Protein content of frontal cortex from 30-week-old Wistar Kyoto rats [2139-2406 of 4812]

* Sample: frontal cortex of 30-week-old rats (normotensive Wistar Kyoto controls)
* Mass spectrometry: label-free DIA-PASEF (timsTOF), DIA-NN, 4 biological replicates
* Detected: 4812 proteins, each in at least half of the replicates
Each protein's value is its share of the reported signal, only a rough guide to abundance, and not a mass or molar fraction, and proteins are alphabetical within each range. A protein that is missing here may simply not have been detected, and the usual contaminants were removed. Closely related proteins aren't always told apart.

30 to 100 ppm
Gene	Protein id	Protein name
Abce1	D3ZD23	ATP binding cassette subfamily E member 1
Abhd10	Q5I0K5	Palmitoyl-protein thioesterase ABHD10, mitochondrial
Ablim2	Q6KC51	Actin-binding LIM protein 2
Actbl2	D3ZRN3	Actin, beta-like 2
Adcy5	Q04400	Adenylate cyclase type 5
Adgrb1	C0HL12	Adhesion G protein-coupled receptor B1
Agpat3	G3V648	1-acylglycerol-3-phosphate O-acyltransferase 3
Aimp1	Q4G079	Aminoacyl tRNA synthetase complex-interacting multifunctional protein 1
Ank1	A0A8I5ZJ94	Ankyrin 1
Anln	A0A8I6AE68	Anillin, actin binding protein
Anp32e	Q5XIE0	Acidic leucine-rich nuclear phosphoprotein 32 family member E
Api5	B1WC49	Apoptosis inhibitor 5
Armc10	B1WBW4	Armadillo repeat-containing protein 10
Arpin	D4A1B2	Arpin
Asap2	A0A8I6GLF1	Isoform of A0A8I5ZRL8, ArfGAP with SH3 domain, ankyrin repeat and PH domain 2
Atp2c1	Q64566	Calcium-transporting ATPase type 2C member 1
Babam2	Q6P7Q1	BRISC and BRCA1-A complex member 2
Bcat2	O35854	Branched-chain-amino-acid aminotransferase, mitochondrial
Bles03	Q566Q8	UPF0696 protein C11orf68 homolog
Borcs7	A0A8I5ZM67	BLOC-1-related complex subunit 7
Bpgm	Q6P6G4	Phosphoglycerate mutase
Btf3-ps1	M0R5M7	Transcription factor BTF3
Cab39l	Q5XIJ7	Calcium binding protein 39-like
Cadps2	A0A8I5Y244	Isoform of A0A8I6ASE4, Calcium dependent secretion activator 2
Camk2d	P15791	Calcium/calmodulin-dependent protein kinase type II subunit delta
Camsap2	D4AEC2	Calmodulin-regulated spectrin-associated protein 2
Carm1	Q4AE70	Histone-arginine methyltransferase CARM1
Carmil2	A0A8I6AF10	Capping protein regulator and myosin 1 linker 2
Ccdc25	D4AAU6	Coiled-coil domain-containing protein 25
Ccdc47	Q5U2X6	PAT complex subunit CCDC47
Ccdc93	Q5BJT7	Coiled-coil domain-containing protein 93
Cd151	Q9QZA6	CD151 antigen
Cd38	Q64244	ADP-ribosyl cyclase/cyclic ADP-ribose hydrolase 1
Cdh2	Q9Z1Y3	Cadherin-2
Cdkn1b	O08769	Cyclin dependent kinase inhibitor
Chmp1b2	A0A8I6AP66	Isoform of G3V6A6, Similar to RIKEN cDNA 2610002M06
Chmp3	Q8CGS4	Charged multivesicular body protein 3
Clasp2	Q99JD4	CLIP-associating protein 2
Clptm1	A6J8Q9	CLPTM1 regulator of GABA type A receptor forward trafficking
Cluh	A0A0U1RRV5	Clustered mitochondria protein homolog
Cnpy2	A0JN30	Isoform of A0JN30, Canopy FGF signaling regulator 2
Cntn2	P22063	Contactin-2
Copb2	O35142	Coatomer subunit beta'
Cpne4	A0A8I5ZPL3	Isoform of A0A8I6GKR1, Copine 4
Cpq	Q6IRK9	Carboxypeptidase Q
Cryab	P23928	Alpha-crystallin B chain
Csnk1g3	Q62763	Casein kinase I isoform gamma-3
Custos	Q5I034	Protein CUSTOS
Daam1	A0A8I6GM04	Dishevelled associated activator of morphogenesis 1
Dagla	Q5YLM1	Diacylglycerol lipase-alpha
Dgkz	O08560	Diacylglycerol kinase zeta
Dhodh	Q63707	Dihydroorotate dehydrogenase (quinone), mitochondrial
Dhx29	A0A8I6G8D3	Isoform of D3ZHW0, ATP-dependent RNA helicase DHX29
Diaph1	F1M775	Protein diaphanous homolog 1
Dip2b	A0A0G2JY22	Disco-interacting protein 2 homolog B
Dmd	P11530	Dystrophin
Dmxl1	A0A8I5ZU67	Dmx-like 1
Dnajb1	D3ZUU5	DnaJ heat shock protein family (Hsp40) member B1
Dpp9	A0A8I6G9M9	Isoform of A0A8I6GBE0, Dipeptidyl peptidase 9
Efr3b	F1LTW9	EFR3 homolog B
Eftud2	F1LM66	Isoform of F1LM66, 116 kDa U5 small nuclear ribonucleoprotein component
Ehd2	Q4V8H8	EH domain-containing protein 2
Eif3k	A0A8I5ZX76	Eukaryotic translation initiation factor 3 subunit K
Eif3l	A0A8I5ZLD0	Isoform of G3V7G9, Eukaryotic translation initiation factor 3 subunit L
Elp2	Q496Z0	Elongator complex protein 2
Emc3	Q5U2V8	ER membrane protein complex subunit 3
ENSRNOG00000065953	D4A4G7	60S ribosomal protein L21
ENSRNOG00000067007	A0A8I5ZLF5	Isoform of A0A8I6AT35, Ubiquitin conjugating enzyme E2 V1
Ephb6	P0C0K7	Ephrin type-B receptor 6
Ero1a	Q8R4A1	ERO1-like protein alpha
Evi5l	A0A0G2JX24	Isoform of A0A0G2K1A4, Ecotropic viral integration site 5-like
Exoc2	O54921	Exocyst complex component 2
Faim2	O88407	Protein lifeguard 2
Fam120a	D4AB03	Family with sequence similarity 120A
Fam169a	A0A8I6G2A6	Family with sequence similarity 169, member A
Fam171b	D3ZTG3	Family with sequence similarity 171, member B
Fam91a1	B2RYP3	Fam91a1 protein
Fbxl15	D4ABB4	F-box/LRR-repeat protein 15
Fbxo41	A0A0G2K9A9	F-box protein 41
Fbxo7	Q68FS3	F-box only protein 7
Flna	A0A8I5ZV49	Filamin A
Flot1	Q9Z1E1	Flotillin-1
Fmn2	A0A8I5ZQT5	Formin 2
Fsd1l	A0A0G2JZ60	Fibronectin type III and SPRY domain containing 1-like
Galm	Q66HG4	Galactose mutarotase
Gatd1	M0R4Z8	Glutamine amidotransferase like class 1 domain containing 1
Gcat	A0A0G2K2Q2	Glycine C-acetyltransferase
Gga3	A0A0G2JV04	ADP-ribosylation factor-binding protein GGA3
Gmds	Q3MHS7	GDP-mannose 4,6-dehydratase
Gpr37l1	Q9QYC5	G-protein coupled receptor 37-like 1
Grpel1	P97576	GrpE protein homolog 1, mitochondrial
Gss	P46413	Glutathione synthetase
Hacd3	D4ABI7	Very-long-chain (3R)-3-hydroxyacyl-CoA dehydratase
Hax1	Q7TSE9	HCLS1-associated protein X-1
Hcfc1	D3ZN95	Host cell factor 1
Hcn1	Q9JKB0	Potassium/sodium hyperpolarization-activated cyclic nucleotide-gated channel 1
Hdac2	A0A8I6AP99	Isoform of F7ENH8, Histone deacetylase 2
Hdac4	Q99P99	Histone deacetylase 4
Hdac6	A0A8I6GM68	Protein deacetylase HDAC6
Hibch	Q5XIE6	3-hydroxyisobutyryl-CoA hydrolase, mitochondrial
Hint3	Q8K3P7	Adenosine 5'-monophosphoramidase HINT3
Hpcal1	P62749	Hippocalcin-like protein 1
Inpp5f	A0A8I6A7M9	Isoform of D3ZKG7, Inositol polyphosphate-5-phosphatase F
Ipcef1	Q80VL0	Interactor protein for cytohesin exchange factors 1
Itsn2	A0A8I6A8K6	Isoform of A0A8I6ASA9, Intersectin 2
Katnb1	A0A0G2JX20	Katanin p80 WD40 repeat-containing subunit B1
Kif5b	Q2PQA9	Kinesin-1 heavy chain
Ksr1	A0A8I5ZQW6	non-specific serine/threonine protein kinase
L2hgdh	A0A8I6A287	Isoform of D3ZVS2, L-2-hydroxyglutarate dehydrogenase
Lactb2	Q561R9	Endoribonuclease LACTB2
Lamp5	Q5PPI4	Lysosome-associated membrane glycoprotein 5
Lcmt1	Q6P4Z6	Leucine carboxyl methyltransferase 1
Lims1	A0A8I5ZKY9	Isoform of A0A8I6A6W3, LIM and senescent cell antigen-like-containing domain protein
Lnpk	A0A0G2JZ33	Isoform of A0A8I6AVM8, Endoplasmic reticulum junction formation protein lunapark
Lsm7	A0A8I5ZMR4	LSM7 homolog, U6 small nuclear RNA and mRNA degradation associated
Ly6h	A0A096MJ69	Isoform of F1LNW6, Lymphocyte antigen 6 family member H
Mat2b	Q5U2R0	Methionine adenosyltransferase 2 subunit beta
Mcee	D4A197	Methylmalonyl CoA epimerase
Mctp1	D4ABL6	Multiple C2 and transmembrane domain-containing protein 1
Mdp1	D4A4U3	Magnesium-dependent phosphatase 1
Micu1	Q6P6Q9	Calcium uptake protein 1, mitochondrial
Mmaa	D3ZNY3	Metabolism of cobalamin associated A
Mrpl12	D3ZXF9	Mitochondrial ribosomal protein L12
Mrpl24	Q66H47	Large ribosomal subunit protein uL24m
Mrps28	A0A0G2K8L9	Isoform of A0A8I6AH21, Mitochondrial ribosomal protein S28
Mtfr2	A0A8I5Y6Z0	Isoform of B0K035, BCL2-associated transcription factor 1
Mvk	P17256	Mevalonate kinase
Myg1	Q641W2	MYG1 exonuclease
Naa15	A0A8I6A145	Isoform of D3ZD89, N(alpha)-acetyltransferase 15, NatA auxiliary subunit
Naa50	A0A8I5ZQ10	N(alpha)-acetyltransferase 50, NatE catalytic subunit
Nap1l5	Q5PPG6	Nucleosome assembly protein 1-like 5
Nck2	D4A3M8	Cytoplasmic protein
Ncln	Q5XIA1	BOS complex subunit NCLN
Ndufa3	A0A0G2KAA3	Isoform of A0A8I6AGS3, NADH dehydrogenase [ubiquinone] 1 alpha subcomplex subunit 3
Ndufab1	D3ZF13	Acyl carrier protein
Ndufaf4	Q9NQR8	NADH dehydrogenase [ubiquinone] 1 alpha subcomplex assembly factor 4
Nell2	Q62918	Protein kinase C-binding protein NELL2
Nfs1	Q99P39	Cysteine desulfurase
Nfu1	D3ZA85	Isoform of D3ZA85, NFU1 iron-sulfur cluster scaffold homolog, mitochondrial
Nit2	Q497B0	Omega-amidase NIT2
Nomo1	A0A8I5ZY21	Nodal modulator 1
Nrxn3	Q07310	Neurexin-3
Nubp2	Q68FS1	Cytosolic Fe-S cluster assembly factor NUBP2
Nudcd3	A0A8I5Y9V8	NudC domain containing 3
Nudt16	G3V7P6	Nudix hydrolase 16
Nudt5	Q6AY63	ADP-sugar pyrophosphatase
Ocrl	D3ZGS3	Inositol polyphosphate 5-phosphatase OCRL
Osbp	D4A9D8	Oxysterol-binding protein
Oxsm	G3V6R7	3-oxoacyl-[acyl-carrier-protein] synthase, mitochondrial
Pacs2	D3ZJG4	Phosphofurin acidic cluster sorting protein 2
Pcbd1	P61459	Pterin-4-alpha-carbinolamine dehydratase
Pde4a	P54748	3',5'-cyclic-AMP phosphodiesterase 4A
Pde4b	P14646	3',5'-cyclic-AMP phosphodiesterase 4B
Pde4d	P14270	3',5'-cyclic-AMP phosphodiesterase 4D
Pfkfb2	Q9JJH5	6-phosphofructo-2-kinase/fructose-2,6-bisphosphatase 2
Pgap1	Q765A7	GPI inositol-deacylase
Pin4	M0RCP9	Isoform of M0RCP9, Peptidyl-prolyl cis-trans isomerase
Pitpnm3	M0RDK4	PITPNM family member 3
Plcg1	P10686	1-phosphatidylinositol 4,5-bisphosphate phosphodiesterase gamma-1
Plekho2	D3Z9K4	Pleckstrin homology domain containing O2
Plpp3	P97544	Phospholipid phosphatase 3
Plxnb2	A0A0G2K2Y9	Plexin B2
Pnpt1	A0A8I5ZRL9	Isoform of G3V6G7, polyribonucleotide nucleotidyltransferase
Ppfia2	A0A8I6AM56	Isoform of A0A8I6AK94, PTPRF interacting protein alpha 2
Ppil1	Q4KLI4	Peptidyl-prolyl cis-trans isomerase
Ppm1g	F1LNI5	Protein phosphatase 1G
Preb	Q9WTV0	Guanine nucleotide-exchange factor SEC12
Prpsap1	Q63468	Phosphoribosyl pyrophosphate synthase-associated protein 1
Prune1	Q6AYG3	Exopolyphosphatase PRUNE1
Psd	Q9ESQ7	PH and SEC7 domain-containing protein 1
Psmb3	P40112	Proteasome subunit beta type-3
Psmd8	F1LMQ3	26S proteasome non-ATPase regulatory subunit 8
Ptn	P63090	Pleiotrophin
Puf60	Q9WV25	Poly(U)-binding-splicing factor PUF60
Pycr3	Q5PQJ6	Pyrroline-5-carboxylate reductase 3
Pygl	P09811	Glycogen phosphorylase, liver form
Q6MG12	Q6MG12	Uncharacterized protein C6orf136 homolog
Rab3gap1	P69735	Rab3 GTPase-activating protein catalytic subunit
Rab3gap2	Q5U1Z0	Rab3 GTPase-activating protein non-catalytic subunit
Rab4a	P05714	Ras-related protein Rab-4A
Rabl6	D3ZKQ4	RAB, member RAS oncogene family-like 6
Rbfox3	A0A8I6AGR7	RNA binding protein fox-1 homolog 3
Rbm14	M0R9Q1	RNA binding motif protein 14
Rbm39	A0A8J8XIU8	Isoform of A0A8J8XIU8, RNA binding motif protein 39
Rcan1	Q6IN33	Calcipressin-1
Reep1	A0A8I5ZTG4	Isoform of A0A8I6AD43, Receptor expression-enhancing protein
Rims1	Q9JIR4	Regulating synaptic membrane exocytosis protein 1
Rin1	P97680	Ras and Rab interactor 1
Rnase4	O55004	Ribonuclease 4
Rnf7	D3Z8P1	Ring finger protein 7
Ro60	D3ZRN5	Ro60, Y RNA binding protein
Rpl28	P17702	Large ribosomal subunit protein eL28
Rpl30	P62890	Large ribosomal subunit protein eL30
Rpl7-ps3	Q7TP62	Ab2-073
Rps6ka1	Q63531	Ribosomal protein S6 kinase alpha-1
Rptor	A0A8I6ANV2	Isoform of D3ZDU2, Regulatory associated protein of MTOR, complex 1
Ruvbl1	P60123	RuvB-like 1
Sae1	Q6AXQ0	SUMO-activating enzyme subunit 1
Sarm1	D3ZUM2	NAD(+) hydrolase SARM1
Scn1a	P04774	Sodium channel protein type 1 subunit alpha
Scoc	Q5RJZ6	Short coiled-coil protein
Scpep1	Q920A6	Retinoid-inducible serine carboxypeptidase
Sdc4	P34901	Syndecan-4
Sdr39u1	A0A8I6AMY4	Isoform of D3ZYY0, Short chain dehydrogenase/reductase family 39U, member 1
Selenom	A0A0G2JZZ4	Selenoprotein M
Sema7a	D3ZQP6	Semaphorin 7A (John Milton Hagen blood group)
Sgsm1	A0A8I6A6E1	Small G protein signaling modulator 1
Sh3kbp1	Q925Q9	SH3 domain-containing kinase-binding protein 1
Shc3	O70143	SHC-transforming protein 3
Shisa7	A0A8I6ANL3	Shisa family member 7
Sik3	A0A8I6A0T3	Isoform of M0RD40, non-specific serine/threonine protein kinase
Skic3	D3ZL50	Tetratricopeptide repeat domain 37
Skic8	Q4V7A0	Superkiller complex protein 8
Slc14a1	P97689	Urea transporter 1
Slc25a23	A0A0G2JVD2	Solute carrier family 25 member 23
Slc25a25	Q8K3P6	Mitochondrial adenyl nucleotide antiporter SLC25A25
Slc38a3	Q9JHZ9	Sodium-coupled neutral amino acid transporter 3
Slc9a1	P26431	Sodium/hydrogen exchanger 1
Slc9a6	D3ZJ86	Sodium/hydrogen exchanger 6
Smim20	C0HLM6	Small integral membrane protein 20
Sms	F7EX49	Spermine synthase
Snrpd1	A6KNE7	Small nuclear ribonucleoprotein Sm D1
Snrpd3	A0A8I6AKJ4	Isoform of M0R907, Small nuclear ribonucleoprotein Sm D3
Spryd4	Q4FZT8	SPRY domain-containing protein 4
Sptbn4	A0A0G2K677	Spectrin beta chain
Srrt	A0A8I6AM26	Arsenite-resistance protein 2
Srsf5	Q09167	Serine/arginine-rich splicing factor 5
Ssb	P38656	Lupus La protein homolog
Stx6	Q63635	Syntaxin-6
Stx8	Q9Z2Q7	Syntaxin-8
Stxbp5l	D3ZU84	Syntaxin binding protein 5-like
Syap1	A0A8I6AEQ4	Isoform of F7F350, Synapse associated protein 1
Syne1	A0A8I5ZJB9	Spectrin repeat containing, nuclear envelope 1
Taco1	B2RYT9	Translational activator of cytochrome c oxidase 1
Tars3	A0A8I6AAW1	threonine--tRNA ligase
Tbc1d17	A6JAS9	TBC1 domain family, member 17
Tbcd	A0A8I5ZJB6	Tubulin-specific chaperone D
Tcp11l1	A0A0G2K6F1	T-complex 11 like 1
Tfam	Q91ZW1	Transcription factor A, mitochondrial
Thumpd1	Q5M943	THUMP domain containing 1
Tigar	A0A0G2K8S8	TP53 induced glycolysis regulatory phosphatase
Tjp1	A0A0G2K2P5	Tight junction protein ZO-1
Tmem109	Q6AYQ4	Voltage-gated monoatomic cation channel TMEM109
Tmx1	A0A8I6A1Z5	Thioredoxin-related transmembrane protein 1
Tomm5	A0A1B0GWY3	Translocase of outer mitochondrial membrane 5
Tpr	F1MA98	Nucleoprotein TPR
Triap1	D3ZY71	TP53 regulated inhibitor of apoptosis 1
Tsfm	Q9QYU2	Elongation factor Ts, mitochondrial
Ttl	Q9QXJ0	Tubulin--tyrosine ligase
U2af1	A0A8I5ZV21	Isoform of Q3KR55, U2 small nuclear RNA auxiliary factor 1
U2af2	A0A8I6A9Y1	Splicing factor U2AF subunit
Ube2h	M0R4P9	Ubiquitin-conjugating enzyme E2H
Ube2z	Q3B7D1	Ubiquitin-conjugating enzyme E2 Z
Ube4a	Q6P7A2	Ubiquitin conjugation factor E4 A
Ube4b	A0A8I6GAW9	Isoform of F1M8V2, Ubiquitin conjugation factor E4
Ubl4a	B2GV38	Ubiquitin-like protein 4A
Urod	P32362	Uroporphyrinogen decarboxylase
Usp32	A0A8I6A5X2	ubiquitinyl hydrolase 1
Utrn	G3V7L1	Utrophin
Vps11	D3ZTB4	Vacuolar protein sorting-associated protein 11 homolog
Vps25	P0C0A1	Vacuolar protein-sorting-associated protein 25
Vps41	A0A8I5ZWM9	Vacuolar protein sorting-associated protein 41 homolog
Vti1b	P58200	Vesicle transport through interaction with t-SNAREs homolog 1B
Vwa8	A0A0G2K3W1	von Willebrand factor A domain containing 8
Wasl	O08816	Actin nucleation-promoting factor WASL
Wdr45	Q5U2Y0	WD repeat domain phosphoinositide-interacting protein 4
Wdr91	B2RYI0	WD repeat-containing protein 91
Ythdf2	E9PU11	Isoform of A0A8I6ABJ9, YTH domain-containing family protein